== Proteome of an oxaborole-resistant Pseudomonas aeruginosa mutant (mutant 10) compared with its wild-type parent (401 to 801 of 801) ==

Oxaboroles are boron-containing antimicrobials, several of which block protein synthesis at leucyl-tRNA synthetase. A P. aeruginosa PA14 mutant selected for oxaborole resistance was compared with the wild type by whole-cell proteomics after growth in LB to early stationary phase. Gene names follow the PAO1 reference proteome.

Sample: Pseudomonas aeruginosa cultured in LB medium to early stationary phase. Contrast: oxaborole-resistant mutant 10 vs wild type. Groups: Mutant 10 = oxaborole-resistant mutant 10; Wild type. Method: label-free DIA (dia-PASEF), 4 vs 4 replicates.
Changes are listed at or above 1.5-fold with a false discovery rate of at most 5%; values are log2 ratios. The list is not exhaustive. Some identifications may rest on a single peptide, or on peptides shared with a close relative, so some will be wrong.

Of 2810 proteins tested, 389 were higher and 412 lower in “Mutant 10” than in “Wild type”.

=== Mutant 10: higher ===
- PA1429, Probable cation-transporting P-type ATPase | +0.9
- aspC, Aspartate aminotransferase | +0.9
- nqrC, Na(+)-translocating NADH-quinone reductase subunit C | +0.9
- PA0622, Probable bacteriophage protein | +0.9
- PA3793, Lipoprotein | +0.9
- nadA, Quinolinate synthase | +0.9
- PA2592, Putrescine/agmatine-binding protein | +0.9
- PA3717, Peptidyl-prolyl cis-trans isomerase | +0.9
- PA1206, DUF1857 family protein | +0.9
- PA4571, Probable cytochrome c | +0.8
- PA4948, tRNA threonylcarbamoyladenosine biosynthesis protein TsaE | +0.8
- PA3402, Multidrug resistance protein MdtA-like barrel-sandwich hybrid domain-containing protein | +0.8
- PA4461, Lipopolysaccharide export system ATP-binding protein LptB | +0.8
- fruA, protein-N(pi)-phosphohistidine--D-fructose phosphotransferase | +0.8
- fruR, Fructose transport system repressor FruR | +0.8
- fpvR, FpvR | +0.8
- pyrG, CTP synthase | +0.8
- PA0116, HTH hxlR-type domain-containing protein | +0.8
- PA0117, Probable short chain dehydrogenase | +0.8
- cbrB, Two-component response regulator CbrB | +0.8
- rnt, Ribonuclease T | +0.8
- PA0859, DSBA-like thioredoxin domain-containing protein | +0.8
- PA0319, DNA-binding protein | +0.8
- PA4010, Putative 3-methyladenine DNA glycosylase | +0.8
- PA3836, ABC transporter substrate-binding protein | +0.8
- tpiA, Triosephosphate isomerase | +0.8
- PA4685, Chromosome partitioning protein | +0.8
- psd, Phosphatidylserine decarboxylase proenzyme | +0.8
- PA5232, Membrane fusion protein biotin-lipoyl like domain-containing protein | +0.8
- PA3287, Putative ankyrin repeat protein PA3287 | +0.8
- grpE, Protein GrpE | +0.8
- PA1890, Probable glutathione S-transferase | +0.8
- fabF1, 3-oxoacyl-[acyl-carrier-protein] synthase 2 | +0.8
- PA3886, TIGR01459 family HAD-type hydrolase | +0.8
- PA3465, Major facilitator superfamily (MFS) profile domain-containing protein | +0.8
- aroK, Shikimate kinase | +0.8
- PA3084, DUF2797 domain-containing protein | +0.8
- ratA, Ribosome association toxin RatA | +0.8
- PA5270, Solute-binding protein family 3/N-terminal domain-containing protein | +0.8
- PA2332, Probable transcriptional regulator | +0.8
- argS, Arginine--tRNA ligase | +0.8
- PA1160, Uncharacterized protein | +0.8
- rplW, Large ribosomal subunit protein uL23 | +0.8
- cysQ, 3'(2'),5'-bisphosphate nucleotidase CysQ | +0.8
- metN2, Methionine import ATP-binding protein MetN 2 | +0.8
- phnA, Anthranilate synthase component 1, pyocyanine specific | +0.8
- pckA, Phosphoenolpyruvate carboxykinase (ATP) | +0.8
- fabZ, 3-hydroxyacyl-[acyl-carrier-protein] dehydratase FabZ | +0.8
- mreB, Cell shape-determining protein MreB | +0.8
- xpt, Xanthine phosphoribosyltransferase | +0.8
- PA2123, Probable transcriptional regulator | +0.8
- gshB, Glutathione synthetase | +0.8
- pilC, Type IV pilus assembly protein PilC | +0.8
- grx, Glutaredoxin | +0.8
- rpsG, Small ribosomal subunit protein uS7 | +0.8
- folM, Dihydromonapterin reductase | +0.8
- hcp1, Protein hcp1 | +0.8
- pyrC', Dihydroorotase-like protein | +0.8
- PA4632, Peptidase M48 domain-containing protein | +0.8
- gmk, Guanylate kinase | +0.8
- PA2902, Solute-binding protein family 3/N-terminal domain-containing protein | +0.8
- PA1944, ATP-grasp domain-containing protein | +0.8
- prmB, Ribosomal protein uL3 glutamine methyltransferase | +0.8
- PA2956, Radical SAM core domain-containing protein | +0.8
- PA4907, Probable short-chain dehydrogenase | +0.8
- PA3122, Probable transcriptional regulator | +0.8
- PA2497, Probable transcriptional regulator | +0.7
- PA3675, DUF4197 domain-containing protein | +0.7
- asd, Aspartate-semialdehyde dehydrogenase | +0.7
- PA0394, Pyridoxal phosphate homeostasis protein | +0.7
- ackA, Acetate kinase | +0.7
- PA3435, Uncharacterized protein PA3435 | +0.7
- PA0317, FAD-binding PCMH-type domain-containing protein | +0.7
- nusG, Transcription termination/antitermination protein NusG | +0.7
- dbpA, RNA helicase DbpA | +0.7
- PA3660, Probable sodium/hydrogen antiporter | +0.7
- PA5003, GNAT family N-acetyltransferase | +0.7
- PA1517, NodB homology domain-containing protein | +0.7
- rpsO, Small ribosomal subunit protein uS15 | +0.7
- pta, Phosphate acetyltransferase | +0.7
- rpmB, Large ribosomal subunit protein bL28 | +0.7
- arcA, Arginine deiminase | +0.7
- ccoN2, cytochrome-c oxidase | +0.7
- fadB, Fatty acid oxidation complex subunit alpha | +0.7
- sucB, Dihydrolipoyllysine-residue succinyltransferase component of 2-oxoglutarate dehydrogenase complex | +0.7
- PA1825, Transmembrane protein | +0.7
- rpsI, Small ribosomal subunit protein uS9 | +0.7
- PA5362, HlyC/CorC family transporter | +0.7
- argF, Ornithine carbamoyltransferase, anabolic | +0.7
- rplB, Large ribosomal subunit protein uL2 | +0.7
- PA0128, Alkylphosphonate utilization protein | +0.7
- lipA, Lipoyl synthase | +0.7
- PA4503, Probable permease of ABC transporter | +0.7
- PA2523, Probable two-component response regulator | +0.7
- dapB, 4-hydroxy-tetrahydrodipicolinate reductase | +0.7
- waaG, UDP-glucose:(Heptosyl) LPS alpha 1,3-glucosyltransferase WaaG | +0.7
- PA2477, Probable thiol:disulfide interchange protein | +0.7
- purK, N5-carboxyaminoimidazole ribonucleotide synthase | +0.7
- PA1293, Strictosidine synthase conserved region domain-containing protein | +0.7
- panD, Aspartate 1-decarboxylase | +0.7
- kdsB, 3-deoxy-manno-octulosonate cytidylyltransferase | +0.7
- gltP, Probable proton/glutamate-aspartate symporter | +0.7
- sdhC, Succinate dehydrogenase cytochrome b556 subunit | +0.7
- PA3533, Glutaredoxin | +0.7
- arcB, Ornithine carbamoyltransferase, catabolic | +0.7
- PA3613, Xylulose 5-phosphate/Fructose 6-phosphate phosphoketolase N-terminal domain-containing protein | +0.7
- fabV, Enoyl-[acyl-carrier-protein] reductase [NADH] | +0.7
- PA0040, POTRA domain-containing protein | +0.7
- PA3427, Probable short-chain dehydrogenase | +0.7
- ccoP2, Cbb3-type cytochrome c oxidase subunit | +0.7
- ftsH, ATP-dependent zinc metalloprotease FtsH | +0.7
- PA0400, Probable cystathionine gamma-lyase | +0.7
- lepA, Elongation factor 4 | +0.7
- eda, 2-dehydro-3-deoxy-phosphogluconate aldolase | +0.7
- fklB, Peptidyl-prolyl cis-trans isomerase | +0.7
- PA2867, Probable chemotaxis transducer | +0.7
- PA3047, Probable D-alanyl-D-alanine carboxypeptidase | +0.7
- PA0851, Tryptophan synthase beta chain-like PALP domain-containing protein | +0.7
- rplK, Large ribosomal subunit protein uL11 | +0.7
- purA, Adenylosuccinate synthetase | +0.7
- folC, tetrahydrofolate synthase | +0.7
- dauB, NAD(P)H-dependent anabolic L-arginine dehydrogenase DauB | +0.7
- lnt, Apolipoprotein N-acyltransferase | +0.7
- PA1280, Histidine phosphatase family protein | +0.7
- sseA, Probable 3-mercaptopyruvate sulfurtransferase | +0.7
- hflX, GTPase HflX | +0.6
- rsmJ, Ribosomal RNA small subunit methyltransferase J | +0.6
- mtgA, Biosynthetic peptidoglycan transglycosylase | +0.6
- atpD, ATP synthase subunit beta | +0.6
- nadB, L-aspartate oxidase | +0.6
- hldD, ADP-L-glycero-D-manno-heptose-6-epimerase | +0.6
- cysE, serine O-acetyltransferase | +0.6
- hisD, Histidinol dehydrogenase | +0.6
- rhlE, ATP-dependent RNA helicase RhlE | +0.6
- sdhA, Succinate dehydrogenase flavoprotein subunit | +0.6
- waaF, lipopolysaccharide heptosyltransferase II | +0.6
- gap, Glyceraldehyde-3-phosphate dehydrogenase | +0.6
- pilM, Type IV pilus inner membrane component PilM | +0.6
- tolB, Tol-Pal system protein TolB | +0.6
- gcdH, glutaryl-CoA dehydrogenase (ETF) | +0.6
- greA, Transcription elongation factor GreA | +0.6
- truB, tRNA pseudouridine synthase B | +0.6
- PA4974, Probable outer membrane protein | +0.6
- PA4831, Probable transcriptional regulator | +0.6
- ispH, 4-hydroxy-3-methylbut-2-enyl diphosphate reductase | +0.6
- fabY, Beta-ketoacyl-[acyl-carrier-protein] synthase FabY | +0.6
- PA0507, Probable acyl-CoA dehydrogenase | +0.6
- PA5440, Probable peptidase | +0.6
- rplM, Large ribosomal subunit protein uL13 | +0.6
- rplF, Large ribosomal subunit protein uL6 | +0.6
- PA4318, RDD domain-containing protein | +0.6
- PA5130, Rhodanese domain-containing protein | +0.6
- PA3130, Acyl-CoA thioesterase | +0.6
- ccmE, Cytochrome c-type biogenesis protein CcmE | +0.6
- tig, Trigger factor | +0.6
- priA, Primosomal protein N' | +0.6
- nirN, Dihydro-heme d1 dehydrogenase | +0.6
- cmoA, Carboxy-S-adenosyl-L-methionine synthase | +0.6
- rpoC, DNA-directed RNA polymerase subunit beta' | +0.6
- cysK, Cysteine synthase | +0.6
- rplN, Large ribosomal subunit protein uL14 | +0.6
- aat, Leucyl/phenylalanyl-tRNA--protein transferase | +0.6
- sthA, Soluble pyridine nucleotide transhydrogenase | +0.6
- rpmA, Large ribosomal subunit protein bL27 | +0.6
- hisB, Imidazoleglycerol-phosphate dehydratase | +0.6

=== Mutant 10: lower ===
- PA4320, Protein-glutamine gamma-glutamyltransferase-like C-terminal domain-containing protein | -1.1
- PA3330, Probable short chain dehydrogenase | -1.1
- PA1995, MmcQ/YjbR family DNA-binding protein | -1.1
- ohrR, OhrR | -1.1
- PA3346, Probable two-component response regulator | -1.1
- nirQ, Denitrification regulatory protein NirQ | -1.1
- PA5210, Probable secretion pathway ATPase | -1.1
- PA1658, Type VI secretion system contractile sheath large subunit | -1.1
- PA0007, Cytochrome c domain-containing protein | -1.1
- PA5087, Sel1 repeat family protein | -1.1
- ldh, Leucine dehydrogenase | -1.1
- xcpV, Type II secretion system protein I | -1.1
- PA5115, Methyltransferase domain-containing protein | -1.1
- gloA, Lactoylglutathione lyase | -1.1
- PA3328, Probable FAD-dependent monooxygenase | -1.1
- exsA, HTH-type transcriptional regulator ExsA | -1.1
- PA4785, Probable acyl-CoA thiolase | -1.1
- PA4131, Probable iron-sulfur protein | -1.1
- eco, Ecotin | -1.1
- PA2699, Amidohydrolase 3 domain-containing protein | -1.1
- pprB, Two-component response regulator PprB | -1.1
- impA, Immunomodulating metalloprotease | -1.1
- fdhE, Protein FdhE homolog | -1.1
- napC, Cytochrome c-type protein | -1.1
- cysD, Sulfate adenylyltransferase subunit 2 | -1.0
- PA2066, DUF218 domain-containing protein | -1.0
- PA2815, Acyl-coenzyme A dehydrogenase | -1.0
- PA0493, Biotin carboxyl carrier protein of acetyl-CoA carboxylase | -1.0
- prtR, HTH-type transcriptional regulator PrtR | -1.0
- fadD2, Long-chain-fatty-acid--CoA ligase | -1.0
- PA2875, AAA family ATPase | -1.0
- PA3331, Cytochrome P450 | -1.0
- PA4431, Ubiquinol-cytochrome c reductase iron-sulfur subunit | -1.0
- PA2033, FAD-binding FR-type domain-containing protein | -1.0
- hcnC, Hydrogen cyanide synthase subunit HcnC | -1.0
- gbcA, Glycine betaine monooxygenase oxygenase subunit | -1.0
- PA4357, Transcriptional regulator HTH-type FeoC domain-containing protein | -1.0
- PA3825, cyclic-guanylate-specific phosphodiesterase | -1.0
- PA1730, Circularly permuted ATP-grasp type 2 domain-containing protein | -1.0
- PA4278, SPOR domain-containing protein | -1.0
- PA3255, Phosphoserine phosphatase | -1.0
- PA0549, Uncharacterized protein | -1.0
- PA3924, Probable medium-chain acyl-CoA ligase | -1.0
- ppiC2, Peptidyl-prolyl cis-trans isomerase C | -1.0
- PA1116, S1 motif domain-containing protein | -1.0
- PA4915, Probable chemotaxis transducer | -1.0
- PA2173, DUF2892 domain-containing protein | -1.0
- PA5220, Uncharacterized protein | -1.0
- PA0236, Probable transcriptional regulator | -1.0
- PA4022, Probable aldehyde dehydrogenase | -1.0
- tilS, tRNA(Ile)-lysidine synthase | -1.0
- PA3712, Tellurite resistance TerB family protein | -1.0
- PA5299, Acetyl-CoA hydrolase/transferase C-terminal domain-containing protein | -1.0
- estA, Esterase EstA | -1.0
- napA, Periplasmic nitrate reductase | -1.0
- phoR, Phosphate regulon sensor protein PhoR | -0.9
- coxB, Cytochrome c oxidase subunit 2 | -0.9
- lhpD, Delta(1)-pyrroline-2-carboxylate/Delta(1)-piperideine-2-carboxylate reductase | -0.9
- PA4200, Metallo-beta-lactamase domain-containing protein | -0.9
- wbpX, Glycosyltransferase WbpX | -0.9
- PA1662, Probable ClpA/B-type protease | -0.9
- hcnB, Hydrogen cyanide synthase subunit HcnB | -0.9
- PA4164, Putative gamma-glutamylcyclotransferase | -0.9
- nirD, Siroheme decarboxylase NirD subunit | -0.9
- PA0462, Putative ATP-dependent zinc protease domain-containing protein | -0.9
- PA1644, Flavin reductase like domain-containing protein | -0.9
- PA0604, Probable binding protein component of ABC transporter | -0.9
- ampDh3, N-acetylmuramoyl-L-alanine amidase | -0.9
- PA1627, Pyruvate dehydrogenase complex repressor | -0.9
- PA3612, DUF3820 family protein | -0.9
- PA0269, Carboxymuconolactone decarboxylase-like domain-containing protein | -0.9
- PA2798, Probable two-component response regulator | -0.9
- opdC, Histidine porin OpdC | -0.9
- nosZ, Nitrous-oxide reductase | -0.9
- PA1027, aldehyde dehydrogenase (NAD(+)) | -0.9
- PA0480, Probable hydrolase | -0.9
- PA1287, Glutathione peroxidase | -0.9
- PA4497, Tripeptide-binding protein | -0.9
- PA5396, Membrane dipeptidase | -0.9
- metK, S-adenosylmethionine synthase | -0.9
- PA1933, Probable hydroxylase large subunit | -0.9
- glcD, Glycolate oxidase subunit GlcD | -0.9
- PA4036, histidine kinase | -0.9
- PA1817, SnoaL-like domain-containing protein | -0.9
- PA0547, Probable transcriptional regulator | -0.9
- rpoS, RNA polymerase sigma factor RpoS | -0.9
- phaD, Poly(3-hydroxyalkanoic acid) depolymerase | -0.9
- PA1790, tRNA-(Ms[2]io[6]A)-hydroxylase | -0.9
- PA1731, DUF403 domain-containing protein | -0.9
- pilH, Protein PilH | -0.9
- PA2345, FAD/NAD(P)-binding domain-containing protein | -0.9
- ahpC, Alkyl hydroperoxide reductase C | -0.9
- PA0078, OmpA-like domain-containing protein | -0.9
- PA3259, Sel1 repeat family protein | -0.9
- panB2, 3-methyl-2-oxobutanoate hydroxymethyltransferase 2 | -0.9
- PA1157, Probable two-component response regulator | -0.9
- PA3004, S-methyl-5'-thioinosine phosphorylase | -0.9
- PA3415, Dihydrolipoamide acetyltransferase component of pyruvate dehydrogenase complex | -0.9
- PA5285, Transcriptional regulator SutA RNAP-binding domain-containing protein | -0.9
- yfiR, Negative regulator YfiR | -0.8
- PA0165, Nucleoside-binding outer membrane protein | -0.8
- PA3023, Probable lipid kinase YegS-like | -0.8
- PA0484, Glycine cleavage system transcriptional repressor | -0.8
- aprF, Alkaline protease secretion protein AprF | -0.8
- PA1830, SCP2 domain-containing protein | -0.8
- PA3535, Probable serine protease | -0.8
- PA1572, ATP-NAD kinase | -0.8
- fliM, Flagellar motor switch protein FliM | -0.8
- PA2705, VWA domain-containing protein | -0.8
- trxB2, Thioredoxin reductase | -0.8
- PA4061, Probable thioredoxin | -0.8
- ydiU, Protein nucleotidyltransferase YdiU | -0.8
- trxA, Thioredoxin | -0.8
- wapR, Alpha-1,3-rhamnosyltransferase WapR | -0.8
- chpB, protein-glutamate methylesterase | -0.8
- PA2024, Uncharacterized protein PA2024 | -0.8
- PA0359, Multidrug transporter | -0.8
- astA, Arginine N-succinyltransferase subunit alpha | -0.8
- PA0940, DUF2024 family protein | -0.8
- PA1772, Putative 4-hydroxy-4-methyl-2-oxoglutarate aldolase | -0.8
- PA2989, PilZ domain-containing protein | -0.8
- spuE, Spermidine-binding periplasmic protein SpuE | -0.8
- PA0575, Bifunctional diguanylate cyclase/phosphodiesterase | -0.8
- murB, UDP-N-acetylenolpyruvoylglucosamine reductase | -0.8
- PA4129, DUF934 domain-containing protein | -0.8
- amgR, DNA-binding dual transcriptional regulator OmpR | -0.8
- PA3808, Uncharacterized protein PA3808 | -0.8
- PA3762, NGG1p interacting factor NIF3 | -0.8
- aguB, N-carbamoylputrescine amidohydrolase | -0.8
- PA3748, HlyC/CorC family transporter | -0.8
- cbpA, cAMP-binding protein A | -0.8
- PA5196, Putative ATP-dependent zinc protease domain-containing protein | -0.8
- PA5004, Probable glycosyl transferase | -0.8
- PA3676, Probable Resistance-Nodulation-Cell Division (RND) efflux transporter | -0.8
- PA4312, DUF2334 domain-containing protein | -0.8
- PA2651, AI-2E family transporter | -0.8
- PA1324, Carboxypeptidase regulatory-like domain-containing protein | -0.8
- hmp, Flavohemoprotein | -0.8
- PA4916, Nudix hydrolase domain-containing protein | -0.8
- PA3190, Probable binding protein component of ABC sugar transporter | -0.8
- PA2662, Short-chain dehydrogenase | -0.7
- speC, ornithine decarboxylase | -0.7
- PA1240, Probable enoyl-CoA hydratase/isomerase | -0.7
- pchB, Isochorismate pyruvate lyase | -0.7
- PA5281, Probable hydrolase | -0.7
- PA0459, Probable ClpA/B protease ATP binding subunit | -0.7
- PA4330, Probable enoyl-CoA hydratase/isomerase | -0.7
- glcC, Transcriptional regulator GlcC | -0.7
- gdhB, NAD-specific glutamate dehydrogenase | -0.7
- PA5488, Endonuclease/exonuclease/phosphatase domain-containing protein | -0.7
- PA1307, Glutamine amidotransferase type-2 domain-containing protein | -0.7
- ambE, AMB antimetabolite synthetase AmbE | -0.7
- PA2841, Probable enoyl-CoA hydratase/isomerase | -0.7
- prpD, 2-methylcitrate dehydratase | -0.7
- PA3256, Probable oxidoreductase | -0.7
- PA1810, Probable binding protein component of ABC transporter | -0.7
- metN1, Methionine import ATP-binding protein MetN 1 | -0.7
- pchG, Pyochelin biosynthetic protein PchG | -0.7
- betC, Choline sulfatase | -0.7
- PA1359, Probable transcriptional regulator | -0.7
- pqqF, Coenzyme PQQ synthesis protein F | -0.7
- motD, MotD | -0.7
- PA4331, Probable ferredoxin reductase | -0.7
- PA0118, 2-hydroxychromene-2-carboxylate isomerase | -0.7
- eutB, Ethanolamine ammonia-lyase large subunit | -0.7
- PA4436, Probable transcriptional regulator | -0.7
- rmlD, dTDP-4-dehydrorhamnose reductase | -0.7
- xcpY, Type II secretion system protein L | -0.7
- PA0423, UPF0312 protein PA0423 | -0.7
- cpoB, Cell division coordinator CpoB | -0.7
- pcaC, Gamma-carboxymuconolactone decarboxylase | -0.7
- PA3699, Probable transcriptional regulator | -0.7
- PA1828, Probable short-chain dehydrogenase | -0.7
- PA3920, Probable metal transporting P-type ATPase | -0.7
- PA4079, Probable dehydrogenase | -0.7
- PA3198, Segregation/condensation protein A | -0.7
- kdpD, histidine kinase | -0.7
- PA2920, Probable chemotaxis transducer | -0.7
- PA3419, UPF0162 protein PA3419 | -0.7
- PA3787, M23 family metallopeptidase | -0.7
- sbcB, Exodeoxyribonuclease I | -0.7
- PA0163, Probable transcriptional regulator | -0.7
- PA5546, Polyketide synthase methyltransferase domain-containing protein | -0.7
- PA4564, CreA protein | -0.7
- PA2680, Probable quinone oxidoreductase | -0.7
- fahA, fumarylacetoacetase | -0.7
- astD, N-succinylglutamate 5-semialdehyde dehydrogenase | -0.7
- PA4679, Protein TonB | -0.7
- metF, Methylenetetrahydrofolate reductase | -0.7
- PA2160, Probable glycosyl hydrolase | -0.7
- PA0368, AB hydrolase-1 domain-containing protein | -0.7
- PA0804, Probable oxidoreductase | -0.7
- PA0862, TenA family transcriptional regulator | -0.7
- PA0388, DUF4426 domain-containing protein | -0.6
- PA4327, Tetratricopeptide repeat protein | -0.6
- PA3119, Methyltransferase type 11 domain-containing protein | -0.6
- PA3042, Uncharacterized protein | -0.6
- czcC, Outer membrane protein CzcC | -0.6
- map, Methionine aminopeptidase | -0.6
- PA0467, GST N-terminal domain-containing protein | -0.6
- PA3239, VacJ family lipoprotein | -0.6
- PA3433, Probable transcriptional regulator | -0.6
- ihfA, Integration host factor subunit alpha | -0.6
- PA3833, DNA polymerase III subunit chi | -0.6
- PA4496, Probable binding protein component of ABC transporter | -0.6
- mcpN, Methyl-accepting chemotaxis protein McpN | -0.6
- PA4842, DUF2333 family protein | -0.6
- PA1579, Uncharacterized protein PA1579 | -0.6
- gmd, GDP-mannose 4,6-dehydratase | -0.6
- PA0745, Probable enoyl-CoA hydratase/isomerase | -0.6
- ambC, AmbC | -0.6
- PA4789, Nucleotide pyrophosphohydrolase | -0.6
- prpC, Citrate synthase | -0.6
- PA3285, Probable sigma-70 factor, ECF subfamily | -0.6
- PA2417, Probable transcriptional regulator | -0.6
- PA3135, Probable transcriptional regulator | -0.6
- nosL, NosL protein | -0.6
- oprB, Porin B | -0.6
- bauC, Malonate-semialdehyde dehydrogenase | -0.6
- nirH, Siroheme decarboxylase NirH subunit | -0.6
- PA3965, Probable transcriptional regulator | -0.6
- tmk, Thymidylate kinase | -0.6
- PA2448, Amidohydrolase 3 domain-containing protein | -0.6
- rimM, Ribosome maturation factor RimM | -0.6
- pfpI, Protease PfpI | -0.6
- PA1158, histidine kinase | -0.6
- PA2793, Lipoprotein | -0.6
- PA1760, Probable transcriptional regulator | -0.6
- PA1048, Probable outer membrane protein | -0.6
- mgtE, Magnesium transporter MgtE | -0.6
- PA5008, Heptose kinase | -0.6
- srkA, Stress response kinase A | -0.6
- PA2899, Probable transcriptional regulator | -0.6
- rne, Ribonuclease E | -0.6
- PA3846, Isochorismatase-like domain-containing protein | -0.6
- phaC1, Poly(3-hydroxyalkanoic acid) synthase 1 | -0.6